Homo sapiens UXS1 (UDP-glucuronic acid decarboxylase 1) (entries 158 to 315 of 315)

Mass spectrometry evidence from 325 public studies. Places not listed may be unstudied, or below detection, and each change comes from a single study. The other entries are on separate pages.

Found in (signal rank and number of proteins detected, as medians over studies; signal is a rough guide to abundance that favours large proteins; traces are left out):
A431 cells | rank 4700 of 8000 (2 studies, 4600 to 4800)
BT-549 cells | rank 4100 of 6100 (2 studies, 3000 to 5200)
liver sinusoidal endothelial cells | rank 4400 of 6800 (1 study)
HFFF-TERT fibroblasts (Homo sapiens with Human betaherpesvirus 5) | rank 4400 of 7000 (2 studies, 4300 to 4600)
BLM cells | rank 4600 of 7700 (1 study)
MDA-MB-468 cells | rank 5500 of 11000 (1 study)
iPSC-derived neurons | rank 4600 of 7500 (4 studies, 2900 to 5600)
umbilical vein endothelial cells | rank 4200 of 6200 (2 studies, 4100 to 4300)
cancer-associated fibroblasts | rank 4300 of 6400 (1 study)
BT-474 cells | rank 4600 of 7300 (2 studies, 3000 to 6200)
A549 cells | rank 4700 of 7700 (10 studies, middle half 4200 to 5200)
fibroblasts (Homo sapiens with Human betaherpesvirus 5) | rank 4500 of 6900 (1 study)
22Rv1 cells | rank 4600 of 7300 (1 study)
HPAC cells | rank 4200 of 6100 (1 study)
HCT116 cells | rank 4700 of 7400 (9 studies, middle half 4500 to 4900)
jejunal enterocytes | rank 4300 of 6200 (1 study)
skin tumor | rank 4400 of 6500 (1 study)
HEK293 cells | rank 4800 of 7700 (3 studies, 4100 to 4900)
U-87 MG cells | rank 4700 of 7400 (3 studies, 1900 to 5500)
foreskin fibroblasts | rank 5200 of 9000 (1 study)
RKO cells | rank 4700 of 7200 (2 studies, 4400 to 5000)
fibroblasts | rank 4900 of 7600 (1 study)
MelJuSo cells | rank 4500 of 6700 (1 study)
placenta barrier model | rank 4700 of 7000 (1 study)
cerebral organoids | rank 4900 of 7800 (1 study)
SK-MEL-147 cells | rank 5000 of 8000 (1 study)
HT-29 cells | rank 5100 of 8300 (4 studies, 4200 to 5600)
iPSC-derived cardiac cells | rank 4700 of 6800 (1 study)
leukemic stem/progenitor cells | rank 5000 of 7800 (1 study)
organotypic epidermis | rank 4600 of 6700 (1 study)
jejunal enteroids | rank 4700 of 6700 (1 study)
JJN-3 cells | rank 5300 of 8400 (1 study)
blood outgrowth endothelial cells | rank 5300 of 8300 (1 study)
SW620 cells | rank 5100 of 7900 (1 study)
iPSC-derived astrocytes (Homo sapiens with JC polyomavirus) | rank 5100 of 7600 (1 study)
OPM-2 cells | rank 5300 of 8100 (1 study)
endothelial colony forming cells | rank 5300 of 8300 (1 study)
OCI-Ly1 cells | rank 5200 of 7900 (1 study)
293T cells | rank 5200 of 7600 (1 study)
293T cells (Homo sapiens with Severe acute respiratory syndrome coronavirus 2) | rank 5200 of 7600 (1 study)
lung | rank 5900 of 9800 (2 studies, 5300 to 6500)
Flp-In T-REx 293 cells | rank 5500 of 8300 (1 study)
SNU-C5 cells | rank 5400 of 8000 (1 study)
SNU-C5 cells (Homo sapiens with Escherichia coli) | rank 5800 of 9100 (1 study)
iPSC-derived dopaminergic neurons | rank 5800 of 8800 (1 study)
SH-SY5Y cells | rank 6000 of 9400 (1 study)
Jurkat cells | rank 5900 of 8800 (2 studies, 5700 to 6000)
LNCaP cells | rank 5900 of 8800 (1 study)
trophectoderm-like cells | rank 5800 of 8600 (1 study)
ovarian tumor | rank 6000 of 8900 (1 study)
LS180 cells | rank 6600 of 11000 (1 study)
PSN1 cells | rank 6100 of 8900 (1 study)
lentoid bodies | rank 6100 of 8700 (1 study)
prostate cancer cells | rank 6600 of 9600 (1 study)

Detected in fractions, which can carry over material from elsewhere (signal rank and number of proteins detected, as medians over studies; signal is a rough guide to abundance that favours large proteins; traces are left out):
JEG-3 cells, extracellular vesicles | rank 180 of 1600 (1 study)
AGS cells, extracellular vesicles (Homo sapiens with Helicobacter pylori) | rank 230 of 1600 (1 study)
AGS cells, extracellular vesicles | rank 220 of 1400 (1 study)
HEK293T cells, culture medium | rank 330 of 1600 (1 study)
HEK293T cells, REEP5-positive ER membrane vesicles | rank 540 of 3700 (1 study)
MIHA cells, extracellular vesicles | rank 390 of 1800 (1 study)
keratinocytes, culture medium | rank 340 of 1200 (1 study)
rhabdomyosarcoma cells, membranes | rank 920 of 4500 (1 study)
A549 cells, early endosomes (Homo sapiens with Influenza A virus) | rank 1200 of 7400 (1 study)
HEK293T cells, extracellular vesicles | rank 830 of 3100 (2 studies, 640 to 1000)
myoblasts, membranes | rank 810 of 3000 (1 study)
Expi293F cells, extracellular vesicles | rank 820 of 2900 (1 study)
HEK293T cells, microsomes | rank 1800 of 6400 (1 study)

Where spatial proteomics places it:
golgi apparatus | Flp-In 293 cells, U2OS cells, liver, HEK293 cells, SGBS adipocytes, CFBE41o- cells
Golgi apparatus | U2OS cells, MRC-5 cells, fibroblasts, iNeurons, CFBE41o- cells

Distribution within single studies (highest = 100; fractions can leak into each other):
biliary tract cancer cell lines 100, kidney cancer cell lines 62, ovary cancer cell lines 43, upper aerodigestive tract cancer cell lines 36, down to haematopoietic and lymphoid cancer cell lines 19
HCC1569 cells 100, HCC1954 cells 79, HCC1937 cells 78, BT-549 cells 77, down to HCC70 cells 45
BT-20 cells 100, HCC38 cells 68, MCF7 cells 60, CAL-51 cells 57, down to T47D cells 39
MDA-MB-231 cells 100, HCC1937 cells 93, HCC2157 cells 80, BT-549 cells 74, down to HCC1599 cells 49
TOM-1 cells cell surface 100, BV-173 cells cell surface 82, SUP-B15 cells cell surface 70, SEM cells cell surface 36, down to BEL-1 cells cell surface 22
KOPN-8 cells 100, 380 cells 73, Kasumi-2 cells 68, SUP-B15 cells 65, down to CCRF-SB cells 24
SU.86.86 cells 100, COR-L24 cells 30, KYSE-270 cells 23, TT cells 18
Hep3B cells 100, HepG2 cells 42, Huh7 cells 40, HuH-6 cells 40, down to HLF cells 11
SK-MEL-2 cells 100, MCF7 cells 67, NCI-H1975 cells 65, LPS141 cells 59, down to K562 cells 26
Hep3B cells 100, HepG2 cells 42, Huh-6 cells 40, Huh7 cells 40, down to PH5CM-LTb1 cells 11
NCI-H1975 cells culture medium 100, NCI-H1437 cells culture medium 70, NCI-H23 cells culture medium 16
JHOC-5 cells 100, CaOV3 cells 33, SK-OV-3 cells 31, KURAMOCHI cells 20, down to OVSAHO cells 16
NOMO-1 cells 100, MOLM-16 cells 37, K562 cells 20
fractions of HEK293T cells: REEP5-positive ER membrane vesicles 100, microsomes 24, whole 18
fractions of HEK293T cells: SEC61b-positive ER membrane vesicles 100, microsomes 48, whole 20
fractions of MDA-MB-231 cells: small extracellular vesicles 100, motile vesicles 41, large extracellular vesicles 40, blebbisomes 29

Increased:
LPS (24 h) vs untreated [differentiated polarized monolayers of human ARPE-19 cells]: 1.6-fold (n=3)
SARS-CoV-2 infection vs mock [primary human brain astrocytes cultured from healthy cortical tissue]: 1.6-fold (n=3)
HIV-1 and SARS-CoV-2 co-infection vs mock [primary human brain astrocytes cultured from healthy cortical tissue]: 1.6-fold (n=3)
colon tumour vs non-tumour mucosa [extracellular vesicles isolated from the interstitium of human colon tissue]: 2.5-fold (n=10)
Torin plus ATR inhibitor vs Torin alone [cultured human cells (FamB set)]: 1.4-fold (n=4)
STM METTL3 inhibitor vs DMSO [cultured human cells]: 1.4-fold (n=4)
chloroquine vs untreated, both DDI2 knockout [human Hap1 cells]: 1.6-fold (n=2)
gefitinib-resistant HCC827/GR vs parental HCC827 [human HCC827 lung adenocarcinoma cells]: 1.5-fold (n=3)
chronic heat stress 39 °C for 4 days vs 37 °C, Hsp90α knockout [human HEK293T cells]: 1.8-fold (n=3)
chronic heat stress 39 °C for 4 days vs 37 °C, Hsp90β knockout [human HEK293T cells]: 1.6-fold (n=3)
NDUFB3 knockout vs wild type [human HEK293T cells]: 1.9-fold (n=3)
PNPLA3-I148M vs wild-type PNPLA3, both treated with oleic acid for 16 h [human Hep3B hepatoma cells with endogenous PNPLA3 (HiBiT-tagged)]: 1.3-fold (n=8)
ATG12 knockout vs wild type [day-12 induced neurons derived from human H9 embryonic stem cells]: 1.4-fold (n=3)
iPSC 201B7 vs parental dermal fibroblasts [human induced pluripotent stem cells 201B7 vs human dermal fibroblasts HDF1388 in culture]: 1.8-fold (n=3)
day 5 vs day 3 of doxycycline-induced NGN3 differentiation [human NGN3-inducible iPSC-derived neurons (NGN3m line) differentiated in culture]: quantified only in Day 5 (n=3)
day 7 of differentiation vs day 0 iPSCs [human Ff-I01 iPSCs differentiated into hepatocyte-like cells in 2D culture]: 1.8-fold (n=3)
day 9 of differentiation vs day 0 iPSCs [human Ff-I01 iPSCs differentiated into hepatocyte-like cells in 2D culture]: 1.5-fold (n=3)
day 11 of differentiation vs day 0 iPSCs [human Ff-I01 iPSCs differentiated into hepatocyte-like cells in 2D culture]: 1.7-fold (n=3)
day 13 of differentiation vs day 0 iPSCs [human Ff-I01 iPSCs differentiated into hepatocyte-like cells in 2D culture]: 1.9-fold (n=3); this study has 2 more such comparisons
pitavastatin (24 h) vs DMSO, in BRAF-inhibitor resistant cells [human K029A melanoma cells]: 1.5-fold (n=3)
pitavastatin (24 h) vs DMSO, in LacZ-expressing cells [chronically BRAF-inhibitor adapted human K029A melanoma cells]: 1.5-fold (n=3)
ATP6V1E1 knockdown vs non-targeting control [lysosomes isolated by Lyso-IP from human K562 CRISPRi cells (total lysosomal extract)]: 2.4-fold (n=3)
day 15 of differentiation vs day 0, wild type [human LUHMES cells differentiated towards neurons in culture]: 2.7-fold (n=3)
CL1-5 cell line vs CL1-0 cell line [membrane proteins from human lung adenocarcinoma cell lines]: quantified only in CL1-5 (n=3)
FGF2 (24 h) vs control [human MCF-7 breast cancer cells]: quantified only in FGF2 24 h (n=3)
FGF4 (24 h) vs control [human MCF-7 breast cancer cells]: quantified only in FGF4 24 h (n=3)
palbociclib (7 days) vs DMSO, in serum-containing medium [human MDA-MB-231 breast cancer cells]: 2.3-fold (n=2)
palbociclib (7 days) vs DMSO, serum-free medium for the last 24 h [human MDA-MB-231 breast cancer cells]: 2.1-fold (n=3)
palbociclib (7 days) vs DMSO [serum-free culture medium of human MDA-MB-231 breast cancer cells]: 1.7-fold (n=3)
M1 polarization (LPS + IFN-gamma) vs M2 polarization (IL-4 + IL-13) [in vitro polarized macrophages derived from blood monocytes of healthy donors]: 4.5-fold (n=3)
ALAS1 sgRNA vs scrambled sgRNA, 6 days after doxycycline [human OCI-AML3 acute myeloid leukemia cells with doxycycline-induced sgRNA expression]: 1.5-fold (n=4)
EZH2 inhibitor vs DMSO [human OCI-Ly8 diffuse large B cell lymphoma cells]: 1.6-fold (n=4)
DOT1L inhibitor plus EZH2 inhibitor vs DMSO [human OCI-Ly8 diffuse large B cell lymphoma cells]: 1.9-fold (n=4)
RMC-7977 (168 h) vs DMSO [human PANC-1 pancreatic cancer cells]: 1.7-fold (n=3)
PC3 prostate cancer cells vs benign RWPE-1 cells, both in MEM [human PC3 prostate cancer cells vs human RWPE-1 benign prostate epithelial cells]: 2.4-fold (n=3)
acidic pH 6.4 vs pH 7.4, both in hypoxia [human SW1222 colorectal cancer cells]: 1.8-fold (n=3)
GRASP55 knockout vs wild type [secreted proteins in culture medium of human WI-26 fibroblasts]: 1.6-fold (n=4)

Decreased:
thalidomide-degrader-resistant vs parental [human A1847 ovarian cancer cells]: 1.6-fold (n=4)
TGS1 knockdown vs control shRNA [human acute myeloid leukaemia cells]: 1.6-fold (n=3)
osteogenic induction for 14 days vs growth medium (day 0), mock control cells [human ASC/TERT1 adipose-derived mesenchymal stem cells carrying an empty vector]: 2-fold (n=3)
osteogenic induction for 14 days vs growth medium (day 0), control shRNA cells [human ASC/TERT1 adipose-derived mesenchymal stem cells carrying a control shRNA vector]: 1.7-fold (n=3)
EBV infection (4 days) vs uninfected [primary B cells isolated from human peripheral blood and cultured]: 1.8-fold (n=3)
EBV infection (7 days) vs uninfected [primary B cells isolated from human peripheral blood and cultured]: 2-fold (n=3)
SARS-CoV-2 infection (24 h) vs mock [human Calu-3 cells]: 1.4-fold (n=3)
cortical organoids (IDMA medium) vs undifferentiated iPSCs [10-week cortical organoids differentiated from human induced pluripotent stem cells vs human induced pluripotent stem cells (UCLiOO017-A-1 line)]: 2-fold (n=3)
cortical organoids (BrainPhys medium) vs undifferentiated iPSCs [10-week cortical organoids differentiated from human induced pluripotent stem cells vs human induced pluripotent stem cells (UCLiOO017-A-1 line)]: 1.6-fold (n=3)
embryoid body differentiation vs undifferentiated stem cells [embryoid bodies differentiated from human H9 embryonic stem cells vs human H9 embryonic stem cells]: 1.3-fold (n=3)
polychromatophilic stage vs late basophilic stage [FACS-sorted erythroid cells from in vitro differentiation of human CD34+ hematopoietic stem and progenitor cells]: 1.9-fold (n=4)
DMAC1 knockout vs wild type [human HEK293T cells]: quantified only in wild type (n=3)
day 7 of neuronal induction vs undifferentiated iPSCs [human iPSC-derived cells carrying doxycycline-inducible NGN2, cultured feeder-free]: 1.8-fold (n=3)
passage 0 vs day 17 of differentiation [human induced pluripotent stem cells differentiated into keratinocytes in culture]: 2-fold (n=5)
day 7 of neuronal differentiation vs undifferentiated iPSCs [human KOLF2.1J iPSCs differentiated into neurons in culture]: 2.2-fold (n=5)
day 10 of neuronal differentiation vs undifferentiated iPSCs [human KOLF2.1J iPSCs differentiated into neurons in culture]: 2.2-fold (n=5)
day 14 of neuronal differentiation vs undifferentiated iPSCs [human KOLF2.1J iPSCs differentiated into neurons in culture]: 1.7-fold (n=5)
day 21 of neuronal differentiation vs undifferentiated iPSCs [human KOLF2.1J iPSCs differentiated into neurons in culture]: 1.5-fold (n=5)
day 3 vs day 0 of doxycycline-induced NGN3 differentiation [human NGN3-inducible iPSC-derived neurons (NGN3m line) differentiated in culture]: quantified only in Day 0 (n=3)
pitavastatin plus GGPP vs pitavastatin alone, in BRAF-inhibitor resistant cells [human K029A melanoma cells]: 1.7-fold (n=3)
MALAT1 knockdown vs negative control [human LM3 hepatocellular carcinoma cells]: 1.9-fold (n=3)
large cell neuroendocrine carcinoma vs adenocarcinoma [early-stage non-small cell lung cancer tumours]: 1.3-fold (n=10)
CD44 siRNA knockdown vs control [human MDA-MB-231 breast cancer cells]: 1.3-fold (n=3)
differentiated vs undifferentiated, wild type [human SH-SY5Y neuroblastoma cells]: quantified only in Undiff WT (n=3)
32 °C vs 37 °C in non-silencing control cells [human U-2 OS osteosarcoma cells]: quantified only in control 37 °C (n=4)
1 nM R1881 for 28 h vs DMSO [human VCaP prostate cancer cells after 2 days in hormone-deprived medium]: 1.7-fold (n=3)

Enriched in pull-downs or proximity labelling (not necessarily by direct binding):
HA lysosome IP vs FLAG control IP, both DMSO-treated [lysosome immunoprecipitates (LysoIP, HA-tagged) from patient-derived glioblastoma stem-like cells vs FLAG-tag control immunoprecipitates from patient-derived glioblastoma stem-like cells]: quantified only in HA DMSO (n=4)
SLC6A8 wild-type pull-down vs GFP alone [Strep-Tactin pull-downs from human HEK293 Jump-In cells expressing Strep-HA tagged bait]: 8.6-fold (n=2)
TMEM192-3xHA vs TMEM192-2xFLAG IP, in parental cells [lysosome immunoprecipitations from human 293T cells expressing tagged TMEM192]: 7.9-fold (n=4)

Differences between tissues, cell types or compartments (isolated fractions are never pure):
late vs early endosomes, infected without amphotericin B [Homo sapiens A549 cells]: 2.8-fold lower (n=3)
P1 subpopulation vs unfractionated bulk sEVs [Homo sapiens cardiac progenitor cells extracellular vesicles]: 2.4-fold lower (n=4)
P1 vs P2 subpopulation [small extracellular vesicles from human cardiac progenitor cell cultures, SEC-separated]: 2.6-fold lower (n=4)
membrane/organelle fraction vs cytosol, resting cells [Homo sapiens CD4+ T cells]: 3.3-fold higher (n=3)
supermeres vs extracellular vesicle pellet, 2D culture [conditioned medium of human DiFi colorectal cancer cells]: 5.7-fold lower (n=3)
HepG2 cells vs PH5CH hepatocytes [Homo sapiens]: 2.8-fold higher (n=3)
MoVes vs small EVs [extracellular vesicles from human MDA-MB-231 breast cancer cells]: 2.4-fold lower (n=3)